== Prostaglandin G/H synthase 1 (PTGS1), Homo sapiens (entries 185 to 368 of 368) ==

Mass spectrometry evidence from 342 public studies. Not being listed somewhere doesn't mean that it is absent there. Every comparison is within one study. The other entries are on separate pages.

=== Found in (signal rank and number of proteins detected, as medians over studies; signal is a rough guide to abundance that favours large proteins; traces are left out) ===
• IMR-90 cells — #3600 of 7500 (1 study)
• femoral artery — #2500 of 3600 (1 study)
• DKFZ-BT40 cells — #3200 of 5600 (1 study)
• pelvis — #3100 of 5400 (1 study)
• left atrium — #3100 of 5300 (1 study)
• SUM159PT cells — #3700 of 7200 (1 study)
• OCI-AML2 cells — #3200 of 5200 (2 studies, 2700 to 3600)
• thoracic aorta — #3600 of 6800 (1 study)
• K562 cells — #3900 of 8100 (5 studies, 3200 to 4700)
• OCI-AML3 cells — #2900 of 4300 (1 study)
• head and neck squamous cell carcinoma tumor — #4200 of 9200 (1 study)
• breast — #3600 of 6600 (2 studies, 3200 to 4100)
• peripheral blood AML blasts — #3300 of 5500 (1 study)
• vertebra — #3400 of 5700 (1 study)
• transplanted colon organoids — #3700 of 6700 (1 study)
• pluripotent stem cells — #3400 of 5600 (1 study)
• SK-N-SH cells (Homo sapiens with Severe acute respiratory syndrome coronavirus 2) — #3100 of 4600 (1 study)
• MV4-11 cells — #4100 of 8100 (2 studies, 3800 to 4400)
• high-grade glioma — #3100 of 4600 (1 study)
• colon goblet cells — #3700 of 6800 (1 study)
• exocrine pancreas parenchyma — #3500 of 5900 (1 study)
• vertebra bone marrow — #3400 of 5400 (1 study)
• right atrium — #3300 of 5200 (2 studies, 3100 to 3500)
• melanoma — #3600 of 6100 (2 studies, 2900 to 4300)
• leukemic stem/progenitor cells — #4200 of 7800 (1 study)
• valve interstitial cells — #4100 of 7600 (1 study)
• urothelial cells — #4100 of 7500 (1 study)
• liver — #3300 of 4900 (3 studies, 2000 to 4600)
• KBM-7 cells — #4100 of 7500 (1 study)
• HMC3 cells — #4400 of 8200 (1 study)
• jejunal mucosa — #3900 of 6400 (1 study)
• MOLM-13 cells — #4200 of 7600 (2 studies, 3900 to 4500)
• cholangiocytes — #4200 of 7500 (1 study)
• KG-1a cells — #3800 of 6000 (1 study)
• D283 Med cells — #4800 of 9600 (1 study)
• embryonic stem cells — #4800 of 9000 (1 study)
• liver metastasis — #4200 of 7000 (1 study)
• organotypic epidermis — #4100 of 6700 (1 study)
• urothelial cells (Homo sapiens with BK polyomavirus) — #4400 of 7500 (1 study)
• embryoid bodies — #4800 of 9000 (1 study)
• pancreatic neuroendocrine neoplasm — #4400 of 7000 (1 study)
• KYSE-270 cells — #4900 of 8300 (1 study)
• osteoblasts — #4700 of 7100 (1 study)
• renal proximal tubular epithelial cells — #5000 of 7500 (1 study)
• HaCaT cells — #5500 of 9000 (2 studies, 5300 to 5700)
• renal proximal tubular epithelial cells (Homo sapiens with BK polyomavirus) — #5000 of 7500 (1 study)
• placenta barrier model — #4900 of 7000 (1 study)
• colon organoids — #5100 of 7500 (1 study)
• medulloblastoma — #5300 of 8200 (1 study)
• medulloblastoma tumor — #5400 of 8300 (1 study)
• kidney tubular epithelial cells — #6100 of 9200 (1 study)

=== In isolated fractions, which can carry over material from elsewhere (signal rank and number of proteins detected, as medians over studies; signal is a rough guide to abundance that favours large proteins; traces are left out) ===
• THP-1 macrophages, lipid droplets — #26 of 1600 (1 study)
• platelets, extracellular vesicles — #150 of 810 (1 study)
• MRC-5 cells, membranes — #220 of 1800 (2 studies)
• blood plasma, extracellular vesicles — #240 of 2000 (4 studies, 87 to 280)
• fibroblasts, nucleus (Homo sapiens with Murine respirovirus) — #470 of 6600 (1 study)
• fibroblasts, organelles (Homo sapiens with Murine respirovirus) — #500 of 6700 (1 study)
• fibroblasts, organelles — #530 of 6700 (1 study)
• fibroblasts, nucleus — #530 of 6600 (1 study)
• engineered vascular tissue, soluble extract — #650 of 8100 (1 study)
• HUVEC, extracellular matrix deposit — #310 of 1700 (1 study)
• skin, amyloid fibril extract — #380 of 1900 (1 study)
• engineered vascular tissue, ECM-enriched extract (guanidine) — #780 of 7800 (1 study)
• platelets, secretome — #390 of 1900 (1 study)
• P493-6 cells, membranes — #570 of 2700 (1 study)
• fibroblasts, mitochondria-enriched membranes — #820 of 3100 (1 study)
• ascites, extracellular vesicles — #880 of 2900 (1 study)
• foreskin fibroblasts, cytoplasm — #1500 of 5900 (1 study)
• metastatic melanoma tissue, extracellular vesicles — #1800 of 6000 (1 study)

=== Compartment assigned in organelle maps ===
• endoplasmic reticulum — MRC-5 cells, HFFF2 cells, THP-1 cells

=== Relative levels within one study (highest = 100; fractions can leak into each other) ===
• upper aerodigestive tract cancer cell lines 100, esophagus cancer cell lines 51, ovary cancer cell lines 49, haematopoietic and lymphoid cancer cell lines 44, down to soft tissue cancer cell lines 18
• HCC1937 cells 100, HCC70 cells 77, SK-BR-3 cells 44, HCC1569 cells 38, down to BT-549 cells 31
• HCC1937 cells 100, MDA-MB-231 cells 17, HCC2157 cells 16, MDA-MB-468 cells 16, down to SUM185PE cells 12
• hepatic stellate cells 100, Kupffer cells 66, liver sinusoidal endothelial cells 19
• foreskin fibroblasts 100, induced pluripotent stem cells 3, embryoid bodies 2
• foreskin fibroblasts 100, embryonic stem cells 18, embryoid bodies 18
• foreskin fibroblasts 100, embryoid bodies 22, embryonic stem cells 21
• HEL92.1.7 cells 100, SET-2 cells 96, Kasumi-1 cells 85, UT-7 cells 83, down to Mono-Mac-6 cells 5
• COG-LL-355h cells 100, COG-LL-394h cells 56, TMD5 cells 52, Kasumi-10 cells 46, down to P12-ICHIKAWA cells 16
• foreskin fibroblasts 100, 2102Ep cells 6
• HUVEC 100, iPSC-derived endothelial cells 29
• stromal vascular fraction 100, white adipose tissue 47
• KURAMOCHI cells 100, OVSAHO cells 65, NIH:OVCAR-3 cells 20
• MOLM-16 cells 100, K562 cells 51, NOMO-1 cells 28

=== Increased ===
• doxycycline-induced EWSR1-FLI1 knockdown vs untreated — human A673 Ewing sarcoma cells with doxycycline-inducible EWSR1-FLI1 shRNA — 2.2x (n=3)
• osteogenic induction for 14 days vs growth medium (day 0), mock control cells — human ASC/TERT1 adipose-derived mesenchymal stem cells carrying an empty vector — 9.4x (n=3)
• osteogenic induction for 14 days vs growth medium (day 0), control shRNA cells — human ASC/TERT1 adipose-derived mesenchymal stem cells carrying a control shRNA vector — 9.6x (n=3)
• adipogenic differentiation (14 days) vs undifferentiated — human bone marrow-derived mesenchymal stromal cells expanded in culture — 3.6x (n=5)
• AML1-ETO-positive vs AML1-ETO-negative AML — CD34+ bone marrow cells from adults with acute myeloid leukemia — 4.2x (n=4)
• doxycycline-induced EWSR1-FLI1 knockdown vs untreated — human CHLA-10 Ewing sarcoma cells with doxycycline-inducible EWSR1-FLI1 shRNA — 1.7x (n=3)
• 1% O2 vs 20% O2 for 7 days — primary human coronary artery endothelial cells cultured for 7 days — 2.5x (n=5)
• conversion into adipocyte-like cells vs non-converted fibroblasts — normal human dermal fibroblasts cultured in vitro — 1.7x (n=6)
• STIL vs FOXJ1-negative epithelium — laser-microdissected epithelial cells from human fallopian tube lesions and high-grade serous carcinoma — 1.6x (n=8)
• cerebral amyloid angiopathy vs non-demented controls (Braak 0-3) — frontal cortex tissue homogenates from human donors — 1.5x (n=5)
• HSV-1 infection 72 h vs 0 h — human gingival fibroblasts cultured in vitro — 1.6x (n=3)
• 14 days on 3D PDMS scaffolds vs day 0 — CD34-positive hematopoietic stem cells from mobilized peripheral blood of healthy donors, expanded in vitro — 1.9x (n=4)
• replicative senescent vs proliferative — NP-40-insoluble fraction of human IMR90 lung fibroblasts — 7.2x (n=4)
• replicative senescent vs proliferative, both ATP-supplemented — NP-40-insoluble fraction of human IMR90 lung fibroblasts — 7.3x (n=4)
• replicative senescent vs proliferative — NP-40-soluble fraction of human IMR90 lung fibroblasts — 5.8x (n=4)
• replicative senescent vs proliferative, both ATP-supplemented — NP-40-soluble fraction of human IMR90 lung fibroblasts — 5.7x (n=4)
• replicative senescent vs proliferative — total lysate of human IMR90 lung fibroblasts — 6.1x (n=4)
• DMAG-17 (3 days) vs untreated — proliferative early-passage human IMR90 lung fibroblasts — 1.6x (n=3)
• serum starvation (0.01% FBS, 1 day) vs complete medium — proliferative early-passage human IMR90 lung fibroblasts — 1.8x (n=3)
• replicative senescent vs proliferative cells — human IMR90 lung fibroblasts — 4.5x (n=4)
• replicative senescence vs proliferative cells — human IMR90 lung fibroblasts — 6x (n=4)
• replicative senescence vs proliferative — human IMR90 lung fibroblasts — 5.3x (n=4)
• replicative senescence vs proliferative, both treated with 8 uM Bortezomib for 4 h — human IMR90 lung fibroblasts — 4.9x (n=4)
• day 1 vs day 0 of neuronal differentiation — H9 human embryonic stem cells differentiating into induced neurons by NGN2 induction — 11x (n=2)
• day 2 vs day 0 of neuronal differentiation — H9 human embryonic stem cells differentiating into induced neurons by NGN2 induction — 27x (n=2)
• day 4 vs day 0 of neuronal differentiation — H9 human embryonic stem cells differentiating into induced neurons by NGN2 induction — 22x (n=2)
• day 6 vs day 0 of neuronal differentiation — H9 human embryonic stem cells differentiating into induced neurons by NGN2 induction — 15x (n=2); this study has 7 more such comparisons
• ATG12 knockout vs wild type — human H9 embryonic stem cell-derived induced neurons at day 20 of differentiation — 2x (n=4)
• aneurysm tissue without thrombus vs control aorta — infrarenal abdominal aorta tissue from human adults — 3.2x (n=5)
• IL-4 (48 h) vs untreated — macrophages differentiated from human induced pluripotent stem cells — 2.1x (n=3)
• day 3 of neuronal differentiation vs undifferentiated iPSCs — human KOLF2.1J iPSCs differentiated into neurons in culture — quantified only in day 3 (n=5)
• day 7 of neuronal differentiation vs undifferentiated iPSCs — human KOLF2.1J iPSCs differentiated into neurons in culture — quantified only in day 7 (n=5)
• day 10 of neuronal differentiation vs undifferentiated iPSCs — human KOLF2.1J iPSCs differentiated into neurons in culture — quantified only in day 10 (n=5)
• day 14 of neuronal differentiation vs undifferentiated iPSCs — human KOLF2.1J iPSCs differentiated into neurons in culture — quantified only in day 14 (n=5)
• PMA vs untreated, in SNORD98-inactivated cells — human K562 cells with SNORD98 gene inactivated — quantified only in SNORD98 KO PMA (n=4)
• PMA vs untreated, in SNORD91A-inactivated cells — human K562 cells with SNORD91A gene inactivated — quantified only in SNORD91A KO PMA (n=4)
• CDS2 knockout vs control sgRNA — human K562 leukemia cells — 1.7x (n=4)
• imatinib-resistant ImR vs parental K562, both drug-free — human K562 chronic myeloid leukemia cells and their imatinib-resistant derivative ImR — 2x (n=4)
• M2a vs M1 polarization, both in 2D culture — human macrophages cultured on type I collagen — 3x (n=2)
• tamoxifen-resistant (TAMR) vs parental, both serum-starved and unstimulated — human MCF7 breast cancer cells — quantified only in TAMR 0 min (n=3)
• PMA vs untreated — human MO3.13 oligodendroglial cell line — quantified only in PMA (n=3)
• interleukin-4 (M2a polarisation) vs M-CSF-only control — surface proteins of human monocyte-derived macrophages differentiated in culture from CD14+ blood monocytes — 23x (n=2)
• M2a (M-CSF, then IL-4 and IL-13) vs M1 (GM-CSF, then LPS and IFN-γ) — primary human monocyte-derived macrophages differentiated in vitro from blood CD14+ monocytes — 2.6x (n=4)
• day 10 vs day 1 of differentiation, without IGF1 — primary human myotubes differentiated in culture from skeletal muscle myoblasts in serum-free medium — quantified only in -IGF1 day 10 (n=4)
• RMC-7977 (168 h) vs DMSO — human PANC-1 pancreatic cancer cells — 18x (n=3)
• CHI3L1 overexpression vs empty vector — patient-derived glioblastoma cell lines grown as neurospheres — 3.1x (n=5)
• heterozygous USP7 knockout vs wild type, undifferentiated — human SH-SY5Y neuroblastoma cells — 1.8x (n=3)
• FT671 vs DMSO, undifferentiated — human SH-SY5Y neuroblastoma cells — 2.3x (n=3)
• abrocitinib 4 weeks vs before treatment, lesional skin — skin tape strips from adults with moderate-to-severe atopic dermatitis, abrocitinib arm — 1.6x (n=11)
• hypoxia vs normoxia, both at pH 6.4 — human SW1222 colorectal cancer cells — 2.7x (n=3)
• acidic pH 6.4 vs pH 7.4, both in hypoxia — human SW1222 colorectal cancer cells — 2.3x (n=3)
• MVA infection (12 h) vs mock-infected (12 h) — PMA-differentiated human THP-1 macrophages — 1.5x (n=2)
• MVA infection with cytosine arabinoside (12 h) vs mock-infected (12 h) — PMA-differentiated human THP-1 macrophages — 1.6x (n=2)
• PMA-differentiated M0 macrophages vs undifferentiated THP-1 monocytes — PMA-differentiated human THP-1 macrophages vs human THP-1 cells — 22x (n=3)
• reconditioning with whole blood vs decellularized — tissue-engineered human veins — 1.6x (n=15)
• TA shRNA knockdown vs no knockdown, both with doxycycline for 9 days — human WaGa Merkel cell carcinoma cells — quantified only in TA knockdown (n=3)
• aging vs control — human WI-38 fibroblast cells — 3.4x

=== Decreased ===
• gefitinib (48 h) vs untreated, both with control siRNA — human A431 epidermoid carcinoma cells — 1.6x (n=3)
• EBV infection (2 days) vs uninfected — primary B cells isolated from human peripheral blood and cultured — 2x (n=3)
• EBV infection (4 days) vs uninfected — primary B cells isolated from human peripheral blood and cultured — 4.9x (n=3)
• EBV infection (7 days) vs uninfected — primary B cells isolated from human peripheral blood and cultured — 5.1x (n=3)
• EBV infection (14 days) vs uninfected — primary B cells isolated from human peripheral blood and cultured — 6.1x (n=3)
• EBV infection (28 days) vs uninfected — primary B cells isolated from human peripheral blood and cultured — 8.5x (n=3)
• primary colorectal cancer tumour vs normal colon tissue — formalin-fixed paraffin-embedded tissue from colorectal cancer patients — 3.6x (n=16)
• colorectal cancer tumor vs adjacent normal tissue — colon tissue from colorectal cancer patients — 2x (n=45)
• rosiglitazone vs solvent control — adipocytes differentiated in culture from stromal vascular fraction cells of human subcutaneous adipose tissue — 1.8x (n=7)
• invasive carcinoma vs FOXJ1-negative epithelium — laser-microdissected epithelial cells from human fallopian tube lesions and high-grade serous carcinoma — 1.7x (n=6)
• gefitinib-resistant HCC827/GR vs parental HCC827 — human HCC827 lung adenocarcinoma cells — quantified only in HCC827 parental (n=3)
• PLD3 knockout vs wild type — human HMC3 microglia cells — quantified only in wild type (n=3)
• 50 µM mitragynine (24 h) vs DMSO vehicle — human HT-29 colorectal adenocarcinoma cells — 1.6x (n=5)
• iPSC 201B7 vs parental dermal fibroblasts — human induced pluripotent stem cells 201B7 vs human dermal fibroblasts HDF1388 in culture — 45x (n=3)
• lesional vs non-lesional skin of psoriasis patients — laser-microdissected inner epidermis (excluding stratum corneum) of human skin biopsies — 1.7x (n=8)
• lesional psoriasis skin vs healthy control skin — laser-microdissected inner epidermis (excluding stratum corneum) of human skin biopsies — 1.6x (n=8)
• IFNγ plus LPS vs IL-4 (48 h) — macrophages differentiated from human induced pluripotent stem cells — 2.5x (n=3)
• hepatocellular carcinoma vs intrahepatic cholangiocarcinoma on normal liver — fresh-frozen tumour tissue from patients with liver or bile duct cancers — 2.5x (n=6)
• M1 polarization (LPS + IFN-gamma) vs M2 polarization (IL-4 + IL-13) — in vitro polarized macrophages derived from blood monocytes of healthy donors — 1.6x (n=3)
• PC3 prostate cancer cells vs benign RWPE-1 cells, both in MEM — human PC3 prostate cancer cells vs human RWPE-1 benign prostate epithelial cells — 1.8x (n=3)
• differentiated vs undifferentiated, wild type — human SH-SY5Y neuroblastoma cells — quantified only in Undiff WT (n=3)
• differentiation for 10 days vs undifferentiated, wild type — human SH-SY5Y neuroblastoma cells — 1.5x (n=3)
• periprosthetic joint infection vs non-infectious arthroplasty failure — sonicate fluid from arthroplasty components removed at revision surgery from people — 1.7x (n=24)
• MZ1-resistant vs parental — human SUM159 breast cancer cells — 1.7x (n=4)

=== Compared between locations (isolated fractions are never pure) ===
• embryonal carcinoma cells vs foreskin fibroblasts — Homo sapiens — 12x lower (n=3)
• primary adipocytes vs stromal vascular fraction — Homo sapiens — 4.5x lower (n=7)
• immune-enriched vs tumor-enriched cellular neighborhood — archival FFPE triple-negative breast cancer tissue, laser-microdissected cellular neighborhoods — 2.3x lower (n=4)
• cancer-associated fibroblasts vs cancer cell lines — Homo sapiens — 150x higher (n=3)
• isolated cerebral vessels vs bulk cortical tissue — cortical brain tissue of healthy adult humans — 3.5x higher (n=4)
• cultured fibroblasts vs cultured keratinocytes — Homo sapiens — 5x higher (n=5)
• embryonic stem cells vs foreskin fibroblasts — Homo sapiens — quantified only in Fibroblasts (n=3)
• FOXJ1-positive vs FOXJ1-negative epithelium — laser-microdissected epithelial cells from human fallopian tube lesions and high-grade serous carcinoma — 4x lower (n=25)
• fibroblasts vs iPSCs — Homo sapiens — 37x higher (n=3)
• foreskin fibroblasts vs H9 embryonic stem cells — Homo sapiens — 5.6x higher (n=3)
• foreskin fibroblasts vs HS980 embryonic stem cells — Homo sapiens — 4.5x higher (n=3)
• immortalized HCMEC/D3 cells vs primary HBMVEC — Homo sapiens — 8.8x lower (n=3)
• hepatic stellate cells vs hepatocytes — Homo sapiens — quantified only in Stellate cells (n=3)
• KURAMOCHI vs OVSAHO cells — Homo sapiens — 1.5x higher (n=6)
• KURAMOCHI vs NIHOVCAR3 cells — Homo sapiens — 4.9x higher (n=6)
• KURAMOCHI vs CAOV3 cells — Homo sapiens — quantified only in KURAMOCHI (n=6)
• skull vs vertebra — Homo sapiens — 1.5x higher (n=15)
• fibroblast-like synoviocytes vs mesenchymal stromal cells — Homo sapiens — 5.4x higher (n=5)
• whole adipose tissue vs stromal vascular fraction — Homo sapiens — 2x lower (n=7)